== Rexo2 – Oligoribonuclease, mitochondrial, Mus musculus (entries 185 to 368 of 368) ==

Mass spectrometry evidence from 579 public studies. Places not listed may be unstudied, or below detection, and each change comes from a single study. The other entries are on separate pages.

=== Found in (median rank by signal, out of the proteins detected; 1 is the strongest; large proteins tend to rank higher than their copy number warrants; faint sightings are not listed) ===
liver sinusoidal endothelial cells [#2500 of 6500 (1 study)]
circle of Willis [#2000 of 4000 (1 study)]
spinal cord neural stem cells [#2300 of 5400 (1 study)]
peripheral nerve [#1700 of 2900 (1 study)]
natural killer cells [#2100 of 4600 (2 studies, 1800 to 2500)]
Y1 cells [#1800 of 3400 (1 study)]
ML-1 cells [#2700 of 7100 (1 study)]
cecum [#2100 of 4200 (1 study)]
heart infarct border zone [#1700 of 2900 (1 study)]
activated B cells [#2900 of 7800 (2 studies, 1800 to 3900)]
alveolar type 2 cells [#2000 of 3700 (1 study)]
Paneth cells [#2200 of 4600 (1 study)]
peritoneal macrophages [#2700 of 6800 (1 study)]
peritoneal mast cells [#2200 of 4700 (1 study)]
glomeruli [#3200 of 9700 (1 study)]
left atrium [#2400 of 5500 (1 study)]
primary myoblasts [#2300 of 5000 (2 studies, 2000 to 2700)]
Hepa 1-6 cells [#2600 of 6100 (2 studies, 2200 to 3000)]
KP-1 cells [#2000 of 3600 (1 study)]
cerebral cortex [#2700 of 6700 (8 studies, middle half 2300 to 3500)]
spleen B cells [#2600 of 5900 (2 studies, 2000 to 3100)]
quadriceps muscle [#1800 of 3100 (3 studies, 1200 to 2200)]
hippocampus [#2500 of 5600 (20 studies, middle half 2200 to 3400)]
hypothalamus [#2700 of 6600 (4 studies, 1500 to 3400)]
frontal cortex [#2500 of 5400 (2 studies, 2200 to 2700)]
B cells [#2600 of 6000 (3 studies, 2400 to 3200)]
lung adenocarcinoma cells [#2500 of 5500 (1 study)]
LM3 cells [#2600 of 5800 (1 study)]
thymus [#3000 of 7900 (2 studies, 2500 to 3500)]
Purkinje cells [#1700 of 2600 (1 study)]
nucleus accumbens [#2500 of 5400 (1 study)]
striatum [#2600 of 5700 (7 studies, 1100 to 3800)]
pancreatic cancer organoids [#2500 of 5100 (1 study)]
right ventricle [#2400 of 5000 (2 studies, 2400 to 2500)]
spinal cord stem cell cultures [#2400 of 4900 (1 study)]
brain [#2700 of 5800 (29 studies, middle half 2300 to 3200)]
embryo [#2600 of 5400 (2 studies, 1500 to 3600)]
mini-oocytes [#2700 of 6000 (1 study)]
embryonic stem cells [#2500 of 5000 (23 studies, middle half 1900 to 3000)]
Hoxb8 progenitor cells [#2400 of 4800 (1 study)]
back skin [#2100 of 3600 (1 study)]
colon epithelial cells [#2700 of 5800 (4 studies, 2300 to 3300)]
cortico-hippocampal neurons [#2200 of 3800 (1 study)]
retina [#2400 of 4500 (6 studies, 340 to 2900)]
blood progenitor cells [#3300 of 8300 (1 study)]
Th17 cells [#2500 of 4600 (2 studies, 1300 to 3800)]
forebrain [#3300 of 7600 (1 study)]
thoracic aorta [#3400 of 7900 (1 study)]
lung tumor [#2800 of 5500 (1 study)]
neural retina [#3000 of 6200 (2 studies, 2500 to 3600)]
AML cells [#2900 of 5600 (1 study)]
thalamus [#3700 of 8800 (1 study)]
colon epithelium (Mus musculus with Citrobacter rodentium) [#3100 of 6300 (1 study)]
heart left ventricle [#2800 of 5000 (3 studies, 1800 to 3000)]
cultured hippocampal neurons [#2700 of 4400 (1 study)]
gastruloids [#2800 of 5000 (1 study)]
bone marrow monocytes [#2600 of 4100 (1 study)]
blastocyst [#2900 of 5200 (2 studies, 2300 to 3500)]
blood basophils [#2500 of 3700 (1 study)]
Neuro-2a cells [#3500 of 7200 (2 studies, 2800 to 4300)]
head [#3200 of 5800 (1 study)]
embryonic cerebral cortex [#3300 of 6200 (2 studies, 3200 to 3500)]
MH22a cells [#3400 of 6300 (1 study)]
cortical neurons (Mus musculus with West Nile virus) [#3000 of 4800 (1 study)]
cortical neurons [#3400 of 6000 (5 studies, 180 to 4100)]
posterior presomitic mesoderm [#3800 of 7400 (1 study)]
CGR8 cells [#3500 of 6000 (1 study)]
somites [#3900 of 7500 (1 study)]
calvaria [#3100 of 4600 (1 study)]
mIMCD-3 cells [#3300 of 5100 (2 studies, 2800 to 3800)]
corpus callosum [#3100 of 4500 (1 study)]
MIN6 cells [#4500 of 8300 (1 study)]
blood myeloid cells [#3800 of 6000 (1 study)]
anterior presomitic mesoderm [#4300 of 7500 (1 study)]
intestinal epithelial cells [#4300 of 7300 (1 study)]
primary neurons [#5000 of 9200 (1 study)]
embryo head [#5100 of 7400 (1 study)]

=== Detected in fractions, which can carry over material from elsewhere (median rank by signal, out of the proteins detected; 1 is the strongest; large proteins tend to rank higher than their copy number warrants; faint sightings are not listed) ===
mesothelial cells, cytosol [#140 of 4200 (1 study)]
mesothelial cells, membranes [#220 of 6000 (1 study)]
GT1-7 cells, mitochondria [#210 of 3400 (1 study)]
GT1-7 cells, light organelle pellet [#310 of 3500 (1 study)]
Melan-a cells, culture medium [#200 of 850 (1 study)]
hepatic stellate cells, cytosol [#480 of 3100 (1 study)]
hepatic stellate cells, membranes [#570 of 3900 (1 study)]
gonadal white adipocytes, culture medium [#780 of 6900 (1 study)]
liver, mitochondria [#450 of 2000 (1 study)]
heart, mitochondria [#370 of 1200 (1 study)]
embryonic fibroblasts, cytoplasm [#520 of 2000 (1 study)]
dental epithelium, nucleus [#540 of 2000 (1 study)]
small intestinal epithelial cells, membranes [#980 of 6400 (1 study)]
small intestinal epithelial cells, cytosol [#920 of 4900 (1 study)]
C2C12 cells, cytoplasm [#1100 of 6900 (1 study)]
brain microvessels, microvascular fragments [#1400 of 9100 (1 study)]
bone marrow, cytoplasm [#1200 of 7300 (1 study)]
embryonic fibroblasts, membranes [#900 of 3700 (1 study)]
astrocytes, culture medium [#880 of 3400 (1 study)]
T-cell blasts, exosomes [#850 of 3100 (1 study)]
bone marrow, membranes [#1500 of 8500 (1 study)]

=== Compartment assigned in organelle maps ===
mitochondrion [E14TG2a cells]

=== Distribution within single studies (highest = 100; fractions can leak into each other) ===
lung 100, spleen 69
cerebral cortex 100, hippocampus 72, cerebellum 45
spleen 100, gonadal adipose tissue 97, subcutaneous white adipose tissue 92, stomach 86, down to small intestine 30
fractions of neural stem cells: cytosol 100, whole 50, nucleus 14
fractions of 4T1 cells: motile vesicles 100, small extracellular vesicles 85, blebbisomes 40, 2800 g pellet 17, down to large extracellular vesicles 6

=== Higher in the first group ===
LPS + IL-4 stimulation vs naive — primary B cells from mouse lymph nodes, activated in culture — 2.3-fold (n=3)
activated vs naive — primary B cells from mouse lymph nodes — 2-fold (n=3)
anti-CD40 (40 h) vs naive — B cells purified from lymph nodes of adult C57BL/6 mice — 1.6-fold (n=3)
anti-IgM (40 h) vs naive — B cells purified from lymph nodes of adult C57BL/6 mice — 2.2-fold (n=3)
anti-IgM + anti-CD40 (40 h) vs naive — B cells purified from lymph nodes of adult C57BL/6 mice — 2.4-fold (n=3)
anti-IgM + anti-CD40 + IL-4 (40 h) vs naive — B cells purified from lymph nodes of adult C57BL/6 mice — 2.2-fold (n=3)
anti-IgM + IL-4 (40 h) vs naive — B cells purified from lymph nodes of adult C57BL/6 mice — 1.8-fold (n=3)
leukemia with heterozygous mutant IL7R vs control pro/pre-B cells — sorted CD45-intermediate B220-intermediate IgM-negative pro- and pre-B cell precursors from bone marrow of mice — 1.7-fold (n=3)
germline Ucp1 knockout vs wild type — brown adipose tissue of adult mice — 1.5-fold (n=8)
CD3/CD28 stimulation for 48 h vs not stimulated, Foxk1 knockout — CD8+ T cells from wild-type mice — 1.5-fold (n=4)
Clpp knockout vs control, both with non-targeting siRNA — immortalized mouse embryonic fibroblasts — quantified only in CLPP KO (n=3)
Lonp1 siRNA knockdown (48 h) vs non-targeting siRNA — immortalized mouse embryonic fibroblasts — quantified only in LONP1 KD (n=3)
48 h of epiblast-like cell induction vs untreated — mouse embryonic stem cells (E14TG2a) differentiated towards epiblast-like cells — 1.6-fold (n=4)
72 h of epiblast-like cell induction vs untreated — mouse embryonic stem cells (E14TG2a) differentiated towards epiblast-like cells — 1.6-fold (n=4)
2iL to serum/LIF for 1 day vs 2iL — mouse E14Tg2a embryonic stem cells — 1.6-fold (n=3)
Ctu1 knockout vs control, both with 50 nM rapamycin — mouse EPP2 pancreatic cancer cells with doxycycline-induced Cas9 — 1.5-fold (n=5)
48 h vs 0 h — mouse embryonic stem cell-derived gastruloids — 1.5-fold (n=3)
Ssbp1 knockout vs control — ultrapure mitochondria isolated from hearts of 11-week-old mice — 2.2-fold (n=5)
Ssbp1 knockout vs control — ultrapure mitochondria isolated from hearts of 17-week-old mice — 3.4-fold (n=5)
heterozygous Chchd10 mutant knock-in vs wild type — heart tissue of mice — 1.6-fold (n=4)
Polrmt knockout vs control — Percoll-purified mitochondria from hearts of mice — 2.8-fold (n=9)
Tfam knockout vs control — Percoll-purified mitochondria from hearts of mice — 4.9-fold (n=2)
Mterf4 knockout vs control — Percoll-purified mitochondria from hearts of mice — quantified only in Mterf4 KO (n=4)
Barth syndrome model vs wild type, both given solvent — heart tissue of mice — 3.6-fold (n=3)
Slc33a1 knockout with empty vector vs Slc33a1 cDNA add-back — Slc33a1 knockout KPK mouse lung cancer cells — 1.4-fold (n=3)
postnatal day 1 vs embryonic day 15.5, wild type — whole lenses of postnatal day 1 C57BL/6J mice vs whole lenses of embryonic day 15.5 C57BL/6J mice — 1.5-fold (n=3)
IMT vs vehicle, both on a high-fat diet — ultrapure mitochondria isolated from liver of adult male C57BL/6N mice on a high-fat diet — 1.7-fold (n=3)
4 weeks vs 1 week of age — liver of C57BL/6J mice — 1.7-fold (n=10)
hepatocyte Tsc1 knockout with RagA GTP vs wild type — livers of adult female mice after 24 h fasting — 1.9-fold (n=4)
hepatocyte-specific Atg7 knockout vs control — cytoplasmic fraction of livers from 3-month-old C57BL/6 mice — 2.3-fold
hepatocyte Atg7 knockout with p62 S351A vs control — cytoplasmic fraction of livers from 3-month-old C57BL/6 mice — 2.1-fold
Mfn2 knockout vs control, at 8 weeks — YFP-high sorted Purkinje neurons of mice — 2-fold (n=3)
Ube2h conditional knockout vs wild type — sorted blood reticulocytes of mice — 1.6-fold (n=3)
Ypel5 conditional knockout vs wild type — sorted blood reticulocytes of mice — 1.5-fold (n=3)
Ube2h conditional knockout (Vav1-Cre) vs wild type — sorted blood reticulocytes of mice — 2-fold (n=3)
Maea conditional knockout (Vav1-Cre) vs wild type — sorted blood reticulocytes of mice — 2.3-fold (n=2)
cold (5 °C) vs thermoneutral (30 °C), 3 weeks — subcutaneous white adipose tissue of male C57BL/6J mice — 1.9-fold (n=5)
high-fat diet vs control diet — visceral white adipose tissue of adult male C57BL/6 mice — quantified only in HFD (n=6)
high-fat diet in low responders vs control diet — visceral white adipose tissue of adult male C57BL/6 mice — quantified only in HFD low responders (n=6)

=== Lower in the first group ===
8-cell embryo vs 4-cell embryo — mouse oocytes and preimplantation embryos — 1.5-fold (n=3)
mTOR inhibitor (2 days) vs normal E4.5 — single pre-implantation mouse embryos — 1.8-fold (n=5)
mTOR inhibitor (5 days) vs normal E4.5 — single pre-implantation mouse embryos — 1.8-fold (n=4)
Citrobacter rodentium infection (14 days) vs uninfected, in epithelial Dhps-deleted mice — isolated colonic epithelial cells of mice — 3.2-fold (n=3)
CYLD-deficient vs wild-type, day 3 of reprogramming — mouse embryonic fibroblasts and early iPSC colonies during reprogramming with Yamanaka factors — 1.9-fold (n=3)
CYLD-deficient vs wild-type, day 4 of reprogramming — mouse embryonic fibroblasts and early iPSC colonies during reprogramming with Yamanaka factors — 2.1-fold (n=3)
dTAG-V1 (24 h) vs DMSO — ZFP143-FKBP knock-in E14 mouse embryonic stem cells — 2.2-fold (n=4)
120 h vs 0 h — mouse embryonic stem cell-derived gastruloids — 1.8-fold (n=3)
differentiated enterocyte-like state (Wnt inhibition with IWP-2) vs crypt-like state (Wnt stimulation with CHIR99021) — mini-gut organoids grown from mouse Lgr5+ intestinal stem cells in Matrigel — 1.8-fold (n=3)
differentiated (Wnt inhibition, IWP-2) vs crypt-like (Wnt stimulation, CHIR99021) — mini-gut organoids grown in Matrigel from mouse Lgr5+ intestinal stem cells — 1.9-fold (n=3)
DEN-induced tumor vs saline-treated liver — mitochondria isolated from liver of adult C3H/HeJ mice — 2.7-fold (n=8)
DEN-induced tumor vs nontumor tissue of DEN-treated mice — mitochondria isolated from liver of adult C3H/HeJ mice — 3.6-fold (n=9)
osmotic stress (sucrose 450 mosm/L, 24 h) vs control medium, both mock transfected — mouse embryonic fibroblast (MEF) cells — 1.6-fold (n=5)
4F mini-oocytes (day 21) vs in vivo fully grown oocytes — oocyte-like cells (mini-oocytes) induced in culture from mouse embryonic stem cells vs fully grown oocytes collected from ovaries of mice — 2.2-fold (n=3)
8F mini-oocytes (day 21) vs in vivo fully grown oocytes — oocyte-like cells (mini-oocytes) induced in culture from mouse embryonic stem cells vs fully grown oocytes collected from ovaries of mice — 1.9-fold (n=3)
valinomycin with oleic acid vs valinomycin alone — mouse NIH-3T3 fibroblasts — 1.8-fold (n=3)
smooth muscle-specific LRP1 knockout vs wild type — superior mesenteric artery of 14-week-old mice — 1.6-fold (n=4)
NHWD870 (4 mg/kg, 3 weeks) vs untreated — testis of six-week-old male C57 mice — 1.4-fold (n=3)
IL-1β and IL-23 (psoriatic) vs IL-7 alone (homeostatic) — in vitro-expanded IL-17-producing γδ T cells from mouse lymph nodes — 1.7-fold (n=12)

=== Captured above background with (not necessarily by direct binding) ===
Twinkle-APEX2 vs empty vector — APEX2 proximity-labelling streptavidin pull-downs from mouse C2C12 myoblasts — quantified only in Twinkle-APEX2 (n=3)
PSD95 intrabody-TurboID vs control TurboID, AppNL-G-F mice, 6 months — biotinylated proteins captured from hippocampal CA1 pyramidal neurons of mice — quantified only in APP 6m PSD95 (n=4)
BIN1 isoform 1-TurboID vs cytosolic TurboID proximity labeling — streptavidin pull-downs of TurboID-biotinylated proteins from mouse N2a neuroblastoma cells stably expressing TurboID, labelled with 50 µM biotin for 30 min — 2.3-fold (n=3)

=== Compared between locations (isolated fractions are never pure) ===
MoVes vs large EVs — extracellular vesicles from mouse 4T1 breast cancer cells — 15-fold higher (n=3)
CD11b-high vs CD11b-low precursors, both from control mice — Mus musculus bone marrow monocytes — 2-fold lower (n=4)
isolated brain endothelial cells vs full brain tissue — Mus musculus — 2.1-fold higher (n=4)
cTECs vs mTECs — Mus musculus — 1.4-fold higher (n=3)
RFP-positive vs reporter-negative cells — FACS-sorted cells from mouse embryonic stem cell-derived gastruloids — 1.9-fold lower (n=3)
liver vs brain — Mus musculus — 1.3-fold higher (n=2)
lung vs kidney — Mus musculus — quantified only in lung (n=3)
nucleus vs whole cell input — mouse neural stem cells — 3.3-fold lower (n=4)
nucleus vs cytosol — mouse neural stem cells — 6.5-fold lower (n=4)
pDC vs cDC1 — Mus musculus — 2.3-fold higher (n=4)
pDC vs cDC2 — Mus musculus — 2.6-fold higher (n=4)
preCFU-E vs preMegE, both wild type — Mus musculus — 2.2-fold higher (n=3)
TIS vs parental cell lysate — Mus musculus T-cell blasts — 1.8-fold lower (n=3)
exosomes vs parental cell lysate — Mus musculus T-cell blasts — 2-fold lower (n=3)
CD8+ vs CD4+ T-cell blast lysate — Mus musculus T-cell blasts — 1.7-fold lower (n=3)
thymus vs spleen — Mus musculus — quantified only in spleen (n=3)

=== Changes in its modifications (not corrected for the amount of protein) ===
S237 phosphorylation (Q9D8S4): HBSS starvation (1 h) vs fed DMEM, in ULK1-re-expressing cells — ULK1/ULK2 double knockout mouse embryonic fibroblasts — 1.6-fold higher (n=5)
Y122 phosphorylation (Q9D8S4): Fgfr2 lacking exon 18 fused to Bicc1 vs full-length Fgfr2 fused to Bicc1 — mouse NMuMG mammary epithelial cells stably expressing the indicated construct — 2.7-fold higher (n=3)
Y180 phosphotyrosine (Q9D8S4): Fgfr2 lacking exon 18 vs full-length Fgfr2 — mouse NMuMG mammary epithelial cells stably expressing the indicated construct — 2.5-fold higher (n=3)